Phospholipase B-like 1 (Plbd1) in Rattus norvegicus

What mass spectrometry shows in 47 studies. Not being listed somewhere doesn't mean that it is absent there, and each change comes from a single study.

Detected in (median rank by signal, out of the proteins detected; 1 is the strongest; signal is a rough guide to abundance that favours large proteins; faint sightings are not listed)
- saliva | #95 of 360 (1 study)
- intestinal fluid | #160 of 480 (1 study)
- ovary | #670 of 2400 (1 study)
- spleen | #780 of 2600 (1 study)
- liver | #1100 of 3300 (13 studies, middle half 760 to 1300)
- cardiomyocytes | #1200 of 4200 (2 studies, 620 to 1800)
- cochlea | #860 of 2000 (1 study)
- skin | #530 of 780 (1 study)
- heart | #1300 of 4100 (10 studies, middle half 1200 to 1600)
- heart ventricle | #980 of 2100 (1 study)
- heart left ventricle | #1300 of 3300 (4 studies, 1100 to 1900)
- Sertoli cells | #1500 of 4400 (1 study)
- lung | #2000 of 7600 (2 studies, 1500 to 2500)
- thymus | #1600 of 3800 (1 study)
- skeletal muscle | #1500 of 3400 (1 study)
- cardiomyocyte-neuron co-culture | #1300 of 2500 (1 study)
- primary hepatocytes | #1300 of 2200 (1 study)
- right ventricle | #2100 of 5300 (1 study)
- atrial cardiomyocytes | #2000 of 4400 (1 study)
- testis | #1700 of 3000 (4 studies, 1400 to 2000)
- left ventricle | #2400 of 5400 (1 study)
- NR8383 cells | #2700 of 6000 (1 study)
- spermatocytes | #2500 of 4300 (1 study)
- kidney | #3700 of 7300 (3 studies, 3300 to 4400)
- right atrium | #3400 of 5700 (1 study)
- left atrium | #3400 of 5600 (1 study)

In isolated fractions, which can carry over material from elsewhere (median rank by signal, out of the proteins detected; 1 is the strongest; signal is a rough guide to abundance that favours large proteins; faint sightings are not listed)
- right ventricle, mitochondria | #670 of 2500 (1 study)
- liver, microsomes | #1600 of 5400 (1 study)

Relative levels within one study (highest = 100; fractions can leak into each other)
- right ventricle 100, left ventricle 56, left atrium 27, right atrium 22
- spleen 100, liver 90, heart 41, skeletal muscle 33, down to kidney 5
- skeletal muscle 100, testis 73, lung 47, kidney 30
- microvascular fragment spheroids 100, angiotumoroids 31

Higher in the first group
- angiotumoroid (tumor cells plus microvascular fragments) vs tumor cell spheroid, in angiotumoroids of primary rat breast tumor cells co-cultured with adipose-derived microvascular fragments in low-attachment culture vs spheroids of primary rat breast tumor cells grown in low-attachment culture: quantified only in Angiotumoroid (n=4)
- 3 h after oleic acid vs before treatment, in lung tissue of rats: 3.8× (n=3)
- 6 h after oleic acid vs before treatment, in lung tissue of rats: 3.7× (n=3)

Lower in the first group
- angiotumoroid (tumor cells plus microvascular fragments) vs microvascular fragment spheroid, in angiotumoroids of primary rat breast tumor cells co-cultured with adipose-derived microvascular fragments in low-attachment culture vs spheroids of rat adipose-derived microvascular fragments grown in low-attachment culture: 3× (n=4)
- Tbx18 transduction vs GFP transduction, in neonatal rat ventricular myocytes in culture: 1.6× (n=5)

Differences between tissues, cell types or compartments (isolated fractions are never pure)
- brain vs liver, in Rattus norvegicus: quantified only in liver (n=3)
- cardiac fibroblasts vs cardiomyocytes, in Rattus norvegicus: quantified only in cardiomyocytes (n=3)
- defect callus with scaffold vs contralateral bone, non-diabetic rats, 21 days, in femoral bone tissue of rats: 1.5× lower (n=4)
- defect callus with scaffold vs contralateral bone, diabetic rats, 21 days, in femoral bone tissue of rats: 1.5× lower (n=4)
- kidney vs liver, in Rattus norvegicus: quantified only in liver (n=3)
- left atrium vs left ventricle, in heart tissue of rats: 2.1× lower (n=3)
- liver vs brain, in Rattus norvegicus: quantified only in liver (n=8, technical repeats)
- skeletal muscle vs liver, both fresh frozen, in Rattus norvegicus: 5.8× lower (n=4)
- right atrium vs right ventricle, in heart tissue of rats: 3.4× lower (n=3)
- leg muscle vs kidney, in Rattus norvegicus: 3.4× higher (n=4)
- testis vs liver, both fresh frozen, in Rattus norvegicus: 3× lower (n=4)
- testis vs kidney, in Rattus norvegicus: 2.5× higher (n=4)